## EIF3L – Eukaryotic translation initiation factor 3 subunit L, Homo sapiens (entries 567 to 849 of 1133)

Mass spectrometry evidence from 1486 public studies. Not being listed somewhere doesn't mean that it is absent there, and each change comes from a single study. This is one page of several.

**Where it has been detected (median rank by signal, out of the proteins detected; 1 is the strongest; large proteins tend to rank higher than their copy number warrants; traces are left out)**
* colon mucosa; rank 870 of 3700 (4 studies, 550 to 1000)
* lens; rank 420 of 880 (2 studies, 390 to 460)
* ABC-1 cells; rank 830 of 3300 (1 study)
* induced neurons; rank 1100 of 5900 (5 studies, 680 to 1700)
* NCI-H660 cells; rank 1400 of 9500 (1 study)
* patient-derived tumoroids; rank 1200 of 6600 (1 study)
* kidney organoids; rank 890 of 3800 (2 studies, 700 to 1100)
* SK-BR-3 cells; rank 1100 of 5600 (3 studies, 910 to 1100)
* KM12 cells; rank 1100 of 5500 (2 studies, 530 to 1600)
* olfactory neuroepithelial cells; rank 780 of 2900 (1 study)
* adipose-derived stem cells; rank 810 of 3100 (1 study)
* NIH:OVCAR-3 cells; rank 1000 of 4900 (1 study)
* monocyte-derived dendritic cells; rank 680 of 2100 (1 study)
* adipose tissue mast cells; rank 800 of 3000 (1 study)
* MDA-MB-435 cells; rank 660 of 2000 (1 study)
* aortic smooth muscle cells; rank 1100 of 5300 (1 study)
* colorectal tumor; rank 940 of 4000 (5 studies, 840 to 2800)
* induced hepatocytes; rank 1100 of 5900 (1 study)
* embryo; rank 510 of 1200 (1 study)
* NUGC cells; rank 700 of 2200 (1 study)
* pericytes (Homo sapiens with Severe acute respiratory syndrome coronavirus 2); rank 1200 of 6500 (1 study)
* B cells; rank 800 of 2900 (3 studies, 760 to 2000)
* bile duct; rank 1000 of 4600 (1 study)
* mature monocyte-derived dendritic cells (Homo sapiens with human herpesvirus 1); rank 920 of 3800 (1 study)
* urinary bladder; rank 1000 of 4600 (1 study)
* epidermal keratinocytes; rank 820 of 2900 (3 studies, 490 to 1900)
* ovary; rank 900 of 3600 (2 studies, 720 to 1100)
* OVSAHO cells; rank 1100 of 5000 (1 study)
* pelvis bone marrow; rank 1100 of 5500 (1 study)
* left atrial appendage; rank 700 of 2200 (1 study)
* THP-1 cells (Homo sapiens with Mycobacterium marinum); rank 840 of 3100 (1 study)
* metastatic tumor; rank 690 of 2100 (1 study)
* mature monocyte-derived dendritic cells (Homo sapiens with human herpesvirus 2); rank 940 of 3800 (1 study)
* H1944 cells; rank 780 of 2700 (1 study)
* BeWo b30 cells; rank 960 of 4000 (1 study)
* prefrontal cortex; rank 1400 of 8500 (1 study)
* monocyte-derived mature dendritic cells; rank 950 of 3900 (1 study)
* maternal-fetal contact region; rank 530 of 1200 (1 study)
* PeTa cells; rank 920 of 3700 (1 study)
* AML blasts; rank 1200 of 5800 (2 studies, 720 to 1600)
* hepatic progenitor cells; rank 890 of 3400 (1 study)
* CD8+ T cells; rank 790 of 2600 (3 studies, 710 to 820)
* Huh-7 Lunet cells; rank 800 of 2700 (1 study)
* H292 cells; rank 630 of 1700 (1 study)
* mature monocyte-derived dendritic cells; rank 950 of 3800 (1 study)
* ileum; rank 920 of 3500 (1 study)
* liver; rank 1100 of 4700 (20 studies, middle half 920 to 1500)
* NCI-H292 cells; rank 700 of 2000 (1 study)
* vertebra bone marrow; rank 1100 of 5400 (1 study)
* cytotrophoblast progenitor cells; rank 840 of 2900 (1 study)
* lung airway cells; rank 600 of 1500 (1 study)
* IMR-32 cells; rank 880 of 3200 (1 study)
* monocyte-derived mature dendritic cells (Homo sapiens with Human alphaherpesvirus 2); rank 980 of 3900 (1 study)
* iPSC-derived midbrain progenitor cells; rank 1300 of 6700 (1 study)
* upper respiratory tract swabs (Homo sapiens with Severe acute respiratory syndrome coronavirus 2); rank 540 of 1200 (1 study)
* MEG-01 cells; rank 1300 of 7300 (2 studies, 1200 to 1500)
* macrophages; rank 950 of 3600 (2 studies, 680 to 1200)
* sonicate fluid; rank 820 of 2700 (1 study)
* liver metastasis; rank 1300 of 7000 (1 study)
* bone marrow mesenchymal progenitor cells; rank 930 of 3500 (1 study)
* IGROV1 cells; rank 1100 of 5200 (1 study)
* MKN45 cells; rank 790 of 2400 (1 study)
* transplanted colon organoids; rank 1100 of 4700 (1 study)
* monocyte-derived mature dendritic cells (Homo sapiens with Human alphaherpesvirus 1); rank 1000 of 3900 (1 study)
* bone marrow stromal cells; rank 850 of 2800 (2 studies, 660 to 1000)
* luminal progenitor cells; rank 1200 of 5800 (1 study)
* Purkinje cells; rank 940 of 3400 (1 study)
* distal colon; rank 640 of 1600 (1 study)
* skin mast cells; rank 880 of 2900 (1 study)
* proximal tubular epithelial cells; rank 1300 of 6400 (1 study)
* SK-OV-3 cells; rank 1100 of 4400 (4 studies, 560 to 1600)
* cardiac organoids; rank 1200 of 5200 (2 studies, 1100 to 1300)
* stratum corneum; rank 970 of 3500 (1 study)
* small airway; rank 840 of 2600 (1 study)
* KGN cells; rank 1100 of 4100 (3 studies, 760 to 1100)
* proximal colon; rank 650 of 1600 (1 study)
* OCI cells; rank 880 of 2900 (1 study)
* CaOV3 cells; rank 1200 of 5000 (1 study)
* hepatocyte-like cells; rank 940 of 3300 (1 study)
* thyroid gland; rank 1100 of 4100 (2 studies, 860 to 1300)
* BT40 cells; rank 1100 of 4600 (1 study)
* white matter; rank 1400 of 6900 (1 study)
* intestinal epithelial cell monolayers; rank 1200 of 5500 (1 study)
* pancreatic neuroendocrine neoplasm; rank 1400 of 7000 (1 study)
* germinal vesicle oocytes; rank 1300 of 6000 (1 study)
* CD8+ T cell clones; rank 890 of 2800 (1 study)
* placental villi; rank 940 of 3200 (1 study)
* HCT-15 cells; rank 1300 of 5900 (2 studies, 370 to 2200)
* gingiva; rank 630 of 1400 (1 study)
* coronary artery endothelial cells; rank 1000 of 3900 (4 studies, 450 to 2300)
* VL-17A cells; rank 1300 of 6100 (1 study)
* placental villi (Homo sapiens with Zika virus); rank 950 of 3200 (1 study)
* SNU-475 cells; rank 540 of 1000 (1 study)
* HK-2 cells; rank 1200 of 4600 (2 studies, 1000 to 1300)
* liver microtissues; rank 610 of 1300 (1 study)
* intervertebral disc (Homo sapiens with Mycobacterium tuberculosis); rank 630 of 1400 (1 study)
* CHLA-266 cells; rank 890 of 2700 (1 study)
* SGBS preadipocytes; rank 870 of 2600 (1 study)
* intrahepatic cholangiocarcinoma cell lines; rank 880 of 2700 (1 study)
* lung microvascular endothelial cells; rank 1200 of 4600 (1 study)
* hippocampal graft (Homo sapiens with Mus musculus); rank 1500 of 7600 (1 study)
* QH cells; rank 1000 of 3500 (1 study)
* Huh7 cells (Homo sapiens with Zika virus); rank 730 of 1800 (1 study)
* mitral valve; rank 930 of 3000 (1 study)
* H1975 cells; rank 940 of 3000 (1 study)
* dentate gyrus; rank 1200 of 4900 (1 study)
* pancreatic ductal adenocarcinoma xenograft (Homo sapiens with Mus musculus); rank 910 of 2800 (1 study)
* primary hepatocytes; rank 1200 of 4900 (3 studies, 460 to 2200)
* adrenal gland; rank 1400 of 6300 (3 studies, 950 to 1500)
* epithelium overlying fibroblastic foci; rank 870 of 2500 (1 study)
* frontal lobe; rank 940 of 3000 (1 study)
* blood serum; rank 630 of 1300 (1 study)
* iPSC-derived astrocytes; rank 1400 of 6800 (4 studies, 1000 to 1700)
* kidney cortex; rank 1200 of 4600 (2 studies, 1100 to 1300)
* neutrophils; rank 960 of 3100 (4 studies, 700 to 1200)
* type 1 skeletal muscle fibers; rank 760 of 1900 (1 study)
* C3A cells; rank 1000 of 3400 (1 study)
* skin; rank 1000 of 3400 (11 studies, middle half 810 to 1300)
* placenta; rank 800 of 2100 (2 studies, 480 to 1100)
* monocyte-derived macrophages; rank 1100 of 3900 (10 studies, middle half 760 to 1500)
* H460 cells; rank 1200 of 4800 (2 studies, 920 to 1500)
* esophagus; rank 930 of 2800 (6 studies, 220 to 1500)
* jejunal enterocytes; rank 1400 of 6200 (1 study)
* breast; rank 1200 of 4200 (4 studies, 870 to 1900)
* H1688 cells; rank 830 of 2200 (1 study)
* amnion; rank 820 of 2100 (1 study)
* tumor interstitial fluid; rank 850 of 2200 (1 study)
* teratoma; rank 1100 of 3400 (1 study)
* hepatocytes; rank 1100 of 3500 (7 studies, 860 to 1400)
* adrenal medulla; rank 890 of 2400 (1 study)
* sperm; rank 930 of 2600 (9 studies, middle half 670 to 1000)
* platelets; rank 1000 of 3300 (6 studies, 790 to 2100)
* pancreatic tumor stroma; rank 800 of 1900 (1 study)
* blastocyst; rank 1400 of 5800 (1 study)
* jejunal mucosa; rank 1500 of 6400 (1 study)
* cartilage chondrocytes; rank 1000 of 3100 (1 study)
* kidney tubulointerstitium; rank 1500 of 6800 (1 study)
* stem cell-derived islets; rank 1300 of 4700 (1 study)
* thoracic aorta; rank 1500 of 6800 (1 study)
* differentiated neurons; rank 1100 of 3200 (1 study)
* blood platelets; rank 1100 of 3200 (3 studies, 780 to 1300)
* iPSC-derived midbrain dopaminergic neurons; rank 1500 of 6800 (2 studies, 1300 to 1700)
* lung; rank 1100 of 3400 (9 studies, middle half 840 to 1300)
* 1411H cells; rank 850 of 2100 (1 study)
* rectal cancer; rank 1200 of 4000 (1 study)
* chorionic villi; rank 520 of 770 (1 study)
* trigeminal ganglion; rank 900 of 2300 (1 study)
* heart left ventricle; rank 1200 of 4300 (4 studies, 930 to 1900)
* endometrial stromal cells; rank 680 of 1300 (1 study)
* skin tumor; rank 1500 of 6500 (1 study)
* esophageal epithelium; rank 960 of 2500 (1 study)
* brain organoids (Homo sapiens with Oropouche virus); rank 1400 of 5200 (1 study)
* KURAMOCHI cells; rank 1400 of 5100 (1 study)
* pancreatic cancer cell lines; rank 1100 of 3500 (1 study)
* bone marrow; rank 1200 of 3800 (2 studies, 950 to 1500)
* granulosa cells; rank 1200 of 4000 (4 studies, 680 to 1400)
* skull bone marrow; rank 1300 of 4300 (1 study)
* HMC3 cells; rank 1800 of 8100 (2 studies, 580 to 2900)
* brainstem organoids; rank 1100 of 3000 (1 study)
* soleus muscle; rank 1400 of 4700 (2 studies, 1300 to 1400)
* colon submucosa/wall; rank 1100 of 3000 (1 study)
* blood neutrophils; rank 1200 of 3800 (9 studies, middle half 1200 to 1300)
* cortical neurons; rank 920 of 2200 (1 study)
* pancreatic ductal adenocarcinoma cells; rank 750 of 1400 (1 study)
* endometrium; rank 1200 of 4000 (1 study)
* skeletal muscle; rank 1100 of 2800 (10 studies, middle half 970 to 1300)
* MD55A3 cells; rank 1800 of 7700 (1 study)
* OV231 cells; rank 1700 of 7200 (1 study)
* kidney tubules; rank 1400 of 5000 (1 study)
* iPSC-derived macrophages; rank 1400 of 4500 (4 studies, 720 to 1800)
* fibroblastic foci; rank 900 of 2000 (2 studies)
* low-grade serous ovarian carcinoma cell lines; rank 1500 of 5500 (1 study)
* SCC-25 cells; rank 1200 of 3300 (1 study)
* meningioma; rank 670 of 1100 (1 study)
* ReN-derived astrocytes; rank 980 of 2300 (1 study)
* tonsil; rank 1200 of 3600 (2 studies)
* terminal ileum; rank 800 of 1500 (1 study)
* subcutaneous adipose tissue; rank 1300 of 3900 (3 studies, 1200 to 2100)
* intestinal organoid monolayers (Homo sapiens with microbial community); rank 1600 of 6300 (1 study)
* pancreatic stroma; rank 930 of 2000 (1 study)
* olfactory mucosa; rank 1200 of 3300 (1 study)
* hepatocyte spheroids; rank 1200 of 3200 (3 studies, 1000 to 1600)
* circulating osteoprogenitor cells; rank 1100 of 2900 (1 study)
* Huh7 cells (Homo sapiens with Dengue virus); rank 890 of 1800 (1 study)
* colorectal adenoma; rank 1500 of 5200 (2 studies, 1300 to 1700)
* meninges; rank 1200 of 3100 (1 study)
* premotor cortex; rank 1300 of 3700 (1 study)
* SiHa cells; rank 800 of 1400 (1 study)
* brain; rank 1500 of 5100 (3 studies, 1300 to 2200)
* femoral artery; rank 1300 of 3600 (1 study)
* patient-derived glioblastoma cells; rank 1400 of 4100 (1 study)
* kidney; rank 1300 of 3600 (6 studies, 870 to 2000)
* lymph node; rank 960 of 2000 (1 study)
* alveolar type 2 epithelial cells; rank 1100 of 2600 (1 study)
* interventricular septum; rank 1600 of 5400 (1 study)
* prostate; rank 1500 of 4700 (2 studies, 1400 to 1500)
* 2-cell embryo; rank 1700 of 6100 (1 study)
* oocytes; rank 940 of 1900 (1 study)
* NUGC-4 cells; rank 1100 of 2300 (1 study)
* AMO-1 cells; rank 1400 of 3900 (2 studies, 1300 to 1400)
* visceral adipose tissue; rank 1100 of 2400 (2 studies, 920 to 1200)
* skeletal muscle fibers; rank 1000 of 2100 (4 studies, 790 to 1300)
* gastric tumor tissue; rank 860 of 1500 (1 study)
* endometrial organoids; rank 720 of 1100 (1 study)
* CuFi-5 cells; rank 1400 of 3700 (1 study)
* tumor-associated macrophages; rank 1500 of 4700 (2 studies, 690 to 2400)
* RMG-1 cells; rank 1100 of 2500 (1 study)
* myotubes; rank 1100 of 2500 (3 studies, 330 to 1200)
* cardiac microtissue; rank 1300 of 3300 (1 study)
* glioblastoma tumor; rank 1300 of 3100 (1 study)
* diffuse intrinsic pontine glioma cells; rank 1200 of 2600 (1 study)
* perirhinal cortex; rank 1600 of 4900 (1 study)
* gastric tumor tissue immune cells; rank 940 of 1600 (1 study)
* intervertebral disc; rank 870 of 1400 (1 study)
* NLF cells; rank 1400 of 3600 (1 study)
* ocular surface; rank 940 of 1600 (1 study)
* mature scar; rank 880 of 1400 (1 study)
* BPH1 cells; rank 930 of 1600 (1 study)
* adipocytes; rank 1400 of 3700 (2 studies, 680 to 2200)
* LGG275 astrocytoma cells; rank 1700 of 5300 (1 study)
* CA1 region of hippocampus; rank 1700 of 5300 (1 study)
* EBC-1 cells; rank 1700 of 5000 (2 studies, 1400 to 2000)
* dermis; rank 1200 of 2500 (2 studies, 980 to 1400)
* lung alveoli; rank 990 of 1700 (1 study)
* Huh7 cells (Homo sapiens with Poliovirus); rank 1000 of 1800 (1 study)
* left atrium; rank 1700 of 5300 (1 study)
* metastatic pancreatic ductal adenocarcinoma tumor; rank 2000 of 7000 (1 study)
* LX-2 cells; rank 2100 of 7300 (2 studies, 1100 to 3100)
* oral squamous cell carcinoma; rank 1700 of 4600 (1 study)
* tear fluid; rank 1400 of 3000 (3 studies, 680 to 1500)
* entorhinal cortex; rank 1700 of 4800 (1 study)
* heart; rank 1600 of 4200 (3 studies, 1200 to 1800)
* right atrium; rank 1800 of 5200 (2 studies, 1700 to 1900)
* left ventricle; rank 1800 of 5000 (5 studies, 1000 to 2200)
* bronchoalveolar lavage fluid; rank 1700 of 4600 (1 study)
* temporal cortex; rank 1700 of 4800 (2 studies, 1700 to 1800)
* urine; rank 1200 of 2300 (1 study)
* thyroid; rank 1100 of 2100 (2 studies, 910 to 1400)
* muscle-tendon tissue; rank 1400 of 3000 (1 study)
* carotid atherosclerotic plaque; rank 1700 of 4400 (1 study)
* right atrial appendage; rank 1600 of 3900 (1 study)
* myocardium; rank 1400 of 2800 (1 study)
* cerebellum; rank 1600 of 3700 (3 studies, 1500 to 1900)
* choroid plexus organoids; rank 2100 of 6300 (1 study)
* MDA-MB-436 cells; rank 1100 of 1600 (1 study)
* cerebral cortex; rank 2000 of 5500 (4 studies, 1800 to 3800)
* NBL-S cells; rank 1700 of 3900 (1 study)
* air-liquid interface bronchial epithelial cultures (Homo sapiens with Rhinovirus C); rank 1200 of 1900 (1 study)
* NCH82 cells; rank 1400 of 2600 (1 study)
* HepaRG cells; rank 1300 of 2200 (3 studies, 940 to 1300)
* amniotic fluid cells; rank 1400 of 2700 (1 study)
* olfactory bulb; rank 1500 of 3000 (2 studies, 1400 to 1600)
* sputum; rank 1300 of 2200 (2 studies, 1100 to 1500)
* surgical drain fluid; rank 1200 of 1700 (1 study)
* infrarenal aorta; rank 1400 of 2300 (1 study)
* frontal cortex; rank 1800 of 4100 (3 studies, 1700 to 2500)
* HSC-6 cells; rank 1600 of 3200 (1 study)
* prostate tumor orthograft (Homo sapiens with Mus musculus); rank 1500 of 2700 (1 study)
* PANC-1 and stellate cell co-culture; rank 1400 of 2200 (1 study)
* medulla oblongata; rank 1600 of 2900 (1 study)
* high-grade glioma; rank 1800 of 3500 (2 studies, 1400 to 2200)
* carotid artery; rank 1400 of 2200 (1 study)
* right ventricle myocardium; rank 1600 of 2600 (1 study)
* anus; rank 1600 of 2600 (1 study)
* substantia nigra; rank 2200 of 5000 (2 studies, 1800 to 2700)
* melanoma tumor; rank 1700 of 2700 (1 study)
* dorsolateral prefrontal cortex; rank 1700 of 2800 (1 study)
* left ventricle myocardium; rank 1700 of 2700 (1 study)
* hippocampus; rank 2200 of 4200 (3 studies, 1700 to 2500)
* brainstem; rank 2300 of 4000 (1 study)
* sensorimotor cortex; rank 2000 of 3200 (1 study)
* middle temporal gyrus; rank 2100 of 3200 (1 study)
* PEO1 cells; rank 3000 of 6300 (1 study)
* temporal artery; rank 2600 of 4200 (1 study)
* aortic valve; rank 2600 of 3800 (1 study)
* temporal lobe; rank 2600 of 3800 (1 study)
* occipital artery; rank 2900 of 4200 (1 study)

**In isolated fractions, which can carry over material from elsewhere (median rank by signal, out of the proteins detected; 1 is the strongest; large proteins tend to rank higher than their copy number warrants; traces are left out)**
* Expi293F cells, extracellular vesicles; rank 83 of 2900 (1 study)
* MHCC97L cells, extracellular vesicles; rank 100 of 1500 (1 study)
* HEK293T cells, microsomes; rank 220 of 6400 (1 study)
* MHCCLM3 cells, extracellular vesicles; rank 110 of 1500 (1 study)
* rhabdomyosarcoma cells, membranes; rank 210 of 4500 (1 study)
* CD4+ T cells, extracellular vesicles; rank 110 of 1000 (1 study)